Drosophila melanogaster Srp68, Signal recognition particle subunit SRP68

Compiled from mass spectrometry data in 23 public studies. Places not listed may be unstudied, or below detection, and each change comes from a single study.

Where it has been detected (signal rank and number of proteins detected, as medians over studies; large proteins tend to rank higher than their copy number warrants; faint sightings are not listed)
• male accessory gland: no. 350 of 1500 (1 study)
• preblastoderm embryo extract: no. 550 of 2500 (1 study)
• larva: no. 900 of 5100 (2 studies, 800 to 990)
• S2R+ cells: no. 840 of 4200 (1 study)
• prepupa: no. 1200 of 6900 (1 study)
• S2 cells: no. 540 of 1400 (1 study)
• midgut: no. 650 of 1900 (2 studies, 640 to 660)
• S2 cells (Drosophila melanogaster with Cricket paralysis virus): no. 580 of 1400 (1 study)
• whole body: no. 1200 of 4900 (2 studies, 1000 to 1400)
• flight muscle: no. 830 of 2200 (1 study)
• testis: no. 1500 of 5700 (1 study)
• head: no. 1300 of 4600 (4 studies, 330 to 1400)
• embryo: no. 900 of 1600 (1 study)

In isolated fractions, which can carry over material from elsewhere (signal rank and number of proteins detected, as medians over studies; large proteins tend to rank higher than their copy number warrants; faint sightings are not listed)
• S2 cells, lipid droplets: no. 340 of 4100 (1 study)
• embryo, nucleus: no. 580 of 3600 (1 study)
• L2-4 cells, final pellet: no. 660 of 3300 (1 study)
• L2-4 cells, membranes: no. 870 of 3900 (1 study)
• L2-4 cells, cytoplasm: no. 970 of 3300 (1 study)
• L2-4 cells, soluble nuclear extract: no. 1000 of 3800 (1 study)

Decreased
• POLγ exonuclease-deficient mtDNA mutator vs tamas wild-type control [fat body of third instar Drosophila melanogaster larvae]: 1.8× (n=4)

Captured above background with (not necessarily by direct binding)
• cytosolic V5-TurboID vs lacZ without TurboID [NeutrAvidin pull-downs of biotinylated proteins from fat body of Drosophila melanogaster larvae 0 h after wing imaginal disc ablation]: 2.9× (n=3)
• meta-loop anchor L34_A39 DNA vs control DNA pull-down [DNA pull-downs of in vitro assembled chromatin from Drosophila melanogaster embryo extract incubated with adult head nuclear extract]: 2.1× (n=3)
• Vasa-GFP pull-down vs GFP alone [anti-GFP pull-downs from ovaries of transgenic Drosophila melanogaster flies]: 4.7× (n=3)
• Cmb:GFP with GFP nanobody-TurboID vs flies without Cmb:GFP [streptavidin pull-downs from testes lysates of Drosophila expressing GFP nanobody-TurboID]: 2.3× (n=3)